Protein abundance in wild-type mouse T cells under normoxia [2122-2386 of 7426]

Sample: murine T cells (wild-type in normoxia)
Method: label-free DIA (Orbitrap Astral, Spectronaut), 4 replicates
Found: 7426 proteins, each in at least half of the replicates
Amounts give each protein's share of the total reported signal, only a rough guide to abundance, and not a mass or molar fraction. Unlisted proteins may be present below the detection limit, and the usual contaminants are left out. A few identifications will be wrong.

BRISC complex subunit Abraxas 2 (Abraxas2); 60 ppm
dCTP pyrophosphatase 1 (Dctpp1); 60 ppm
Fragile X messenger ribonucleoprotein 1 (Fmr1); 60 ppm
WD repeat-containing protein 18 (Wdr18); 59 ppm
DNA-directed RNA polymerase II subunit RPB9 (Polr2i); 59 ppm
Dual specificity mitogen-activated protein kinase kinase 6 (Map2k6); 59 ppm
ATPase family AAA domain-containing protein 3A (Atad3a); 59 ppm
Lysine-specific demethylase 4A (Kdm4a); 59 ppm
Alpha-adducin (Add1); 59 ppm
Methylthioribulose-1-phosphate dehydratase (Apip); 59 ppm
Serine/threonine-protein phosphatase 4 regulatory subunit 2 (Ppp4r2); 59 ppm
Ragulator complex protein LAMTOR1 (Lamtor1); 59 ppm
Ankyrin repeat domain-containing protein 17 (Ankrd17); 59 ppm
Ubiquitin-like modifier-activating enzyme ATG7 (Atg7); 59 ppm
28S rRNA (uridine-N(3))-methyltransferase (Spout1); 59 ppm
Host cell factor 2 (Hcfc2); 59 ppm
Proteasome assembly chaperone 2 (Psmg2); 59 ppm
Transcription elongation factor SPT6 (Supt6h); 59 ppm
Epidermal growth factor receptor substrate 15 (Eps15); 59 ppm
Protein FAM98A (Fam98a); 59 ppm
Cell division cycle protein 16 homolog (Cdc16); 59 ppm
Serine/threonine-protein kinase TAO3 (Taok3); 59 ppm
BOS complex subunit NCLN (Ncln); 59 ppm
Pyridoxal phosphate homeostasis protein (Plpbp); 59 ppm
Transcription factor A, mitochondrial (Tfam); 59 ppm
Cyclin-dependent kinase 4 (Cdk4); 59 ppm
Bis(5'-nucleosyl)-tetraphosphatase [asymmetrical] (Nudt2); 59 ppm
Protein DDI1 homolog 2 (Ddi2); 59 ppm
Elongin-A (Eloa); 58 ppm
Protein CIP2A (Cip2a); 58 ppm
Echinoderm microtubule-associated protein-like 4 (Eml4); 58 ppm
Annexin A1 (Anxa1); 58 ppm
Dynactin subunit 3 (Dctn3); 58 ppm
Reticulocalbin-3 (Rcn3); 58 ppm
Notchless protein homolog 1 (Nle1); 58 ppm
Carabin (Tbc1d10c); 58 ppm
Lysine-specific demethylase 9 (Rsbn1); 58 ppm
Coiled-coil and C2 domain-containing protein 1B (Cc2d1b); 58 ppm
Ribonuclease H2 subunit C (Rnaseh2c); 58 ppm
ADP-ribosylation factor-like protein 6-interacting protein 1 (Arl6ip1); 58 ppm
Ceramide synthase 2 (Cers2); 58 ppm
Vacuolar protein sorting-associated protein 26A (Vps26a); 58 ppm
NudC domain-containing protein 3 (Nudcd3); 58 ppm
U3 small nucleolar RNA-associated protein 6 homolog (Utp6); 58 ppm
Neuroguidin (Ngdn); 58 ppm
Ras-related protein Rab-3D (Rab3d); 58 ppm
Protein lin-7 homolog C (Lin7c); 58 ppm
Ubiquitin-like-conjugating enzyme ATG3 (Atg3); 58 ppm
Ubiquitin-conjugating enzyme E2 C (Ube2c); 58 ppm
Immunoglobulin-binding protein 1 (Igbp1); 58 ppm
Zinc finger protein 593 (Znf593); 58 ppm
Abl interactor 1 (Abi1); 57 ppm
Cytosolic purine 5'-nucleotidase (Nt5c2); 57 ppm
Chromatin assembly factor 1 subunit B (Chaf1b); 57 ppm
2',5'-phosphodiesterase 12 (Pde12); 57 ppm
Calcineurin subunit B type 1 (Ppp3r1); 57 ppm
RNA-binding protein 10 (Rbm10); 57 ppm
Egl nine homolog 1 (Egln1); 57 ppm
Ubiquitin carboxyl-terminal hydrolase 10 (Usp10); 57 ppm
Histone chaperone ASF1B (Asf1b); 57 ppm
Mitochondrial-processing peptidase subunit alpha (Pmpca); 57 ppm
Phosphoribosyl pyrophosphate synthase-associated protein 2 (Prpsap2); 57 ppm
ER membrane protein complex subunit 8 (Emc8); 57 ppm
P-selectin glycoprotein ligand 1 (Selplg); 57 ppm
Zinc finger CCCH domain-containing protein 4 (Zc3h4); 57 ppm
Nucleolar protein 9 (Nop9); 57 ppm
RNA exonuclease 4 (Rexo4); 57 ppm
Transmembrane emp24 domain-containing protein 4 (Tmed4); 57 ppm
Epidermal growth factor receptor substrate 15-like 1 (Eps15l1); 57 ppm
Cytochrome c oxidase subunit 7C, mitochondrial (Cox7c); 57 ppm
Thymidine kinase, cytosolic (Tk1); 57 ppm
Tubulin-specific chaperone D (Tbcd); 57 ppm
Endophilin-A2 (Sh3gl1); 56 ppm
FYN-binding protein 1 (Fyb1); 56 ppm
Crooked neck-like protein 1 (Crnkl1); 56 ppm
VPS35 endosomal protein-sorting factor-like (Vps35l); 56 ppm
NFU1 iron-sulfur cluster scaffold homolog, mitochondrial (Nfu1); 56 ppm
PSME3-interacting protein (Psme3ip1); 56 ppm
SRA stem-loop-interacting RNA-binding protein, mitochondrial (Slirp); 56 ppm
Protein ZNRD2 (Znrd2); 56 ppm
Acylphosphatase-1 (Acyp1); 56 ppm
Ribosomal RNA-processing protein 7 homolog A (Rrp7a); 56 ppm
Elongator complex protein 2 (Elp2); 56 ppm
WD repeat-containing protein 26 (Wdr26); 56 ppm
Calcium/calmodulin-dependent protein kinase type II subunit delta (Camk2d); 56 ppm
Protein-L-isoaspartate(D-aspartate) O-methyltransferase (Pcmt1); 56 ppm
Mitochondrial inner membrane m-AAA protease component AFG3L2 (Afg3l2); 56 ppm
Acyl-coenzyme A thioesterase 13 (Acot13); 56 ppm
IST1 homolog (Ist1); 56 ppm
UBX domain-containing protein 7 (Ubxn7); 56 ppm
Pre-mRNA-splicing factor SYF2 (Syf2); 56 ppm
B-cell lymphoma/leukemia 10 (Bcl10); 56 ppm
Rho GTPase-activating protein 18 (Arhgap18); 56 ppm
Eukaryotic translation initiation factor 2D (Eif2d); 56 ppm
FAS-associated factor 1 (Faf1); 56 ppm
Dr1-associated corepressor (Drap1); 56 ppm
Lysophospholipid acyltransferase 5 (Lpcat3); 56 ppm
U8 snoRNA-decapping enzyme (Nudt16); 56 ppm
Importin subunit alpha-5 (Kpna1); 56 ppm
PAT complex subunit CCDC47 (Ccdc47); 56 ppm
Transient receptor potential cation channel subfamily V member 2 (Trpv2); 55 ppm
Deoxyribonuclease-1-like 1 (Dnase1l1); 55 ppm, detected in 3 of 4
ADP-ribosylation factor-like protein 8B (Arl8b); 55 ppm
Ribosome biogenesis protein NSA2 homolog (Nsa2); 55 ppm
Cullin-4A (Cul4a); 55 ppm
Putative E3 ubiquitin-protein ligase UBR7 (Ubr7); 55 ppm
B-cell receptor-associated protein 29 (Bcap29); 55 ppm
Calcium-regulated heat stable protein 1 (Carhsp1); 55 ppm
U3 small nucleolar RNA-associated protein NOL7 (Nol7); 55 ppm
Poly(A)-specific ribonuclease PARN (Parn); 55 ppm
E3 ubiquitin-protein ligase UHRF2 (Uhrf2); 55 ppm
Cyclin-dependent kinase 9 (Cdk9); 55 ppm
Complex I assembly factor ACAD9, mitochondrial (Acad9); 55 ppm
Catechol O-methyltransferase (Comt); 55 ppm
OTU domain-containing protein 4 (Otud4); 55 ppm
tRNA (uracil-5-)-methyltransferase homolog A (Trmt2a); 55 ppm
Ragulator complex protein LAMTOR5 (Lamtor5); 55 ppm
Ribosomal biogenesis protein LAS1L (Las1l); 55 ppm
Mitochondrial import receptor subunit TOM5 homolog (Tomm5); 55 ppm
Unconventional myosin-If (Myo1f); 55 ppm
Condensin-2 complex subunit G2 (Ncapg2); 55 ppm
Protein FAM136A (Fam136a); 55 ppm
Alpha-mannosidase 2 (Man2a1); 55 ppm
Calponin-3 (Cnn3); 55 ppm
Cullin-5 (Cul5); 55 ppm
NADH dehydrogenase [ubiquinone] iron-sulfur protein 2, mitochondrial (Ndufs2); 54 ppm
Protein PML (Pml); 54 ppm
Dolichol-phosphate mannosyltransferase subunit 1 (Dpm1); 54 ppm
Terminal uridylyltransferase 7 (Tut7); 54 ppm
Diablo IAP-binding mitochondrial protein (Diablo); 54 ppm
Protein NDRG3 (Ndrg3); 54 ppm
ATP-dependent RNA helicase DDX24 (Ddx24); 54 ppm
Aldehyde dehydrogenase, mitochondrial (Aldh2); 54 ppm
CXXC motif containing zinc binding protein (Czib); 54 ppm
Phosphatidylinositol 5-phosphate 4-kinase type-2 alpha (Pip4k2a); 54 ppm
RNA-binding motif protein, X chromosome (Rbmx); 54 ppm
Zinc finger MIZ domain-containing protein 1 (Zmiz1); 54 ppm
A-kinase anchor protein 8 (Akap8); 54 ppm
Twinfilin-1 (Twf1); 54 ppm
Nuclear nucleic acid-binding protein C1D (C1d); 54 ppm
Histone-lysine N-methyltransferase EZH2 (Ezh2); 54 ppm
DDB1- and CUL4-associated factor 7 (Dcaf7); 54 ppm
Serine/threonine-protein kinase SMG1 (Smg1); 54 ppm
Prostaglandin reductase-3 (Ptgr3); 54 ppm
Endophilin-B1 (Sh3glb1); 54 ppm
Endoplasmic reticulum junction formation protein lunapark (Lnpk); 54 ppm
Poly(A) polymerase alpha (Papola); 54 ppm
Integrator complex subunit 3 (Ints3); 54 ppm
Protein FAM50A (Fam50a); 54 ppm
Putative phospholipase B-like 2 (Plbd2); 54 ppm
NADH dehydrogenase [ubiquinone] iron-sulfur protein 7, mitochondrial (Ndufs7); 53 ppm
RAC-beta serine/threonine-protein kinase (Akt2); 53 ppm
Clathrin light chain B (Cltb); 53 ppm
Nucleolar protein 10 (Nol10); 53 ppm
Isoleucine--tRNA ligase, mitochondrial (Iars2); 53 ppm
Serine palmitoyltransferase 1 (Sptlc1); 53 ppm
Geranylgeranyl transferase type-2 subunit alpha (Rabggta); 53 ppm
Medium-chain specific acyl-CoA dehydrogenase, mitochondrial (Acadm); 53 ppm
Zinc phosphodiesterase ELAC protein 2 (Elac2); 53 ppm
Atlastin-2 (Atl2); 53 ppm
Cell division cycle protein 23 homolog (Cdc23); 53 ppm
Translin-associated protein X (Tsnax); 53 ppm
E3 ubiquitin-protein ligase TRIP12 (Trip12); 53 ppm
DNA-directed RNA polymerase I subunit RPA34 (Polr1g); 53 ppm
MOB-like protein phocein (Mob4); 53 ppm
L-lactate dehydrogenase B chain (Ldhb); 53 ppm
Nuclear factor NF-kappa-B p100 subunit (Nfkb2); 53 ppm
Kinectin (Ktn1); 53 ppm
BRCA2 and CDKN1A-interacting protein (Bccip); 53 ppm
Aldehyde dehydrogenase family 16 member A1 (Aldh16a1); 53 ppm
Striatin (Strn); 53 ppm
Synaptosomal-associated protein 29 (Snap29); 53 ppm
Elongation factor-like GTPase 1 (Efl1); 53 ppm
Protein arginine N-methyltransferase 3 (Prmt3); 53 ppm
ATPase WRNIP1 (Wrnip1); 53 ppm
Alpha-taxilin (Txlna); 53 ppm
Protein farnesyltransferase/geranylgeranyltransferase type-1 subunit alpha (Fnta); 53 ppm
Cell cycle control protein 50A (Tmem30a); 52 ppm
Stromal membrane-associated protein 2 (Smap2); 52 ppm
F-box-like/WD repeat-containing protein TBL1XR1 (Tbl1xr1); 52 ppm
cAMP-dependent protein kinase catalytic subunit beta (Prkacb); 52 ppm
Protein Wiz (Wiz); 52 ppm
Double-strand break repair protein MRE11 (Mre11); 52 ppm
Endoribonuclease LACTB2 (Lactb2); 52 ppm
Histone-lysine N-methyltransferase SMYD3 (Smyd3); 52 ppm
U3 small nucleolar RNA-associated protein 14 homolog B (Utp14b); 52 ppm
RNA polymerase II-associated factor 1 homolog (Paf1); 52 ppm
Negative elongation factor B (Nelfb); 52 ppm
Charged multivesicular body protein 2b (Chmp2b); 52 ppm
Pre-mRNA-splicing regulator WTAP (Wtap); 52 ppm
N-acetylgalactosaminyltransferase 7 (Galnt7); 52 ppm
E3 ubiquitin-protein ligase CBL-B (Cblb); 52 ppm
General transcription factor IIE subunit 2 (Gtf2e2); 52 ppm
Src kinase-associated phosphoprotein 1 (Skap1); 52 ppm
Hyaluronan mediated motility receptor (Hmmr); 52 ppm
CD2 antigen cytoplasmic tail-binding protein 2 (Cd2bp2); 52 ppm
Lymphocyte antigen 6E (Ly6e); 52 ppm
GTPase IMAP family member 1 (Gimap1); 52 ppm
Proteasome assembly chaperone 3 (Psmg3); 52 ppm
DNA repair protein SWI5 homolog (Swi5); 52 ppm
Selenoprotein F (Selenof); 52 ppm
BolA-like protein 1 (Bola1); 52 ppm
tRNA (34-2'-O)-methyltransferase regulator WDR6 (Wdr6); 52 ppm
Superkiller complex protein 2 (Skic2); 51 ppm
COMM domain-containing protein 3 (Commd3); 51 ppm
Ribosome biogenesis protein SLX9 homolog (Slx9); 51 ppm
DnaJ homolog subfamily B member 6 (Dnajb6); 51 ppm
Thymocyte nuclear protein 1 (Thyn1); 51 ppm
Serine/threonine-protein phosphatase 2A 65 kDa regulatory subunit A beta isoform (Ppp2r1b); 51 ppm
2-amino-3-ketobutyrate coenzyme A ligase, mitochondrial (Gcat); 51 ppm
WD repeat-containing protein 46 (Wdr46); 51 ppm
RNA-binding protein 42 (Rbm42); 51 ppm
Interferon regulatory factor 3 (Irf3); 51 ppm
Calcium/calmodulin-dependent protein kinase type II subunit gamma (Camk2g); 51 ppm
Leucine-rich repeat and calponin homology domain-containing protein 4 (Lrch4); 51 ppm
3'-5' exoribonuclease HELZ2 (Helz2); 51 ppm
MOB kinase activator 3A (Mob3a); 51 ppm
Protein kinase C theta type (Prkcq); 51 ppm
Metaxin-1 (Mtx1); 51 ppm
Presequence protease, mitochondrial (Pitrm1); 51 ppm
Low-density lipoprotein receptor (Ldlr); 51 ppm
Argininosuccinate lyase (Asl); 51 ppm
Transcription factor p65 (Rela); 51 ppm
Cyclin-G-associated kinase (Gak); 51 ppm
NIF3-like protein 1 (Nif3l1); 51 ppm
Protein-lysine N-trimethyltransferase SMYD5 (Smyd5); 51 ppm
Coiled-coil domain-containing protein 25 (Ccdc25); 51 ppm
DnaJ homolog subfamily C member 11 (Dnajc11); 51 ppm
ATP-dependent Clp protease proteolytic subunit, mitochondrial (Clpp); 51 ppm
Glycogen synthase kinase-3 alpha (Gsk3a); 51 ppm
Endonuclease domain-containing 1 protein (Endod1); 51 ppm
Glia-derived nexin (Serpine2); 51 ppm
Magnesium-dependent phosphatase 1 (Mdp1); 50 ppm
Transcriptional regulator ATRX (Atrx); 50 ppm
Carnosine N-methyltransferase (Carnmt1); 50 ppm
Receptor-type tyrosine-protein phosphatase N2 (Ptprn2); 50 ppm
Epididymis-specific alpha-mannosidase (Man2b2); 50 ppm
Nicastrin (Ncstn); 50 ppm
Myomegalin (Pde4dip); 50 ppm
Propionyl-CoA carboxylase beta chain, mitochondrial (Pccb); 50 ppm
ATP synthase F(0) complex subunit 8 (Mtatp8); 50 ppm
Nuclear transcription factor Y subunit beta (Nfyb); 50 ppm
Protein VAC14 homolog (Vac14); 50 ppm
Neurobeachin-like protein 2 (Nbeal2); 50 ppm
Tumor protein D52 (Tpd52); 50 ppm
Splicing factor C9orf78 homolog (Q3TQI7); 50 ppm
Probable ATP-dependent RNA helicase DDX52 (Ddx52); 50 ppm
DISP complex protein LRCH3 (Lrch3); 50 ppm
CLIP-associating protein 1 (Clasp1); 50 ppm
Ceramide transfer protein (Cert1); 50 ppm
Zinc finger CCCH domain-containing protein 13 (Zc3h13); 50 ppm
Integrator complex subunit 11 (Ints11); 50 ppm
pre-mRNA 3' end processing protein WDR33 (Wdr33); 50 ppm
Scaffold protein ILK (Ilk); 50 ppm
Gamma-soluble NSF attachment protein (Napg); 50 ppm
E3 ubiquitin-protein ligase RING2 (Rnf2); 50 ppm
E3 ubiquitin-protein ligase RBBP6 (Rbbp6); 50 ppm
Armadillo repeat-containing protein 1 (Armc1); 50 ppm
Nucleolar complex protein 3 homolog (Noc3l); 50 ppm
Choline/ethanolaminephosphotransferase 1 (Cept1); 50 ppm
Ras association domain-containing protein 2 (Rassf2); 50 ppm
Anaphase-promoting complex subunit CDC26 (Cdc26); 49 ppm
E3 UFM1-protein ligase 1 (Ufl1); 49 ppm
CDK5 regulatory subunit-associated protein 3 (Cdk5rap3); 49 ppm
Hepatoma-derived growth factor-related protein 3 (Hdgfl3); 49 ppm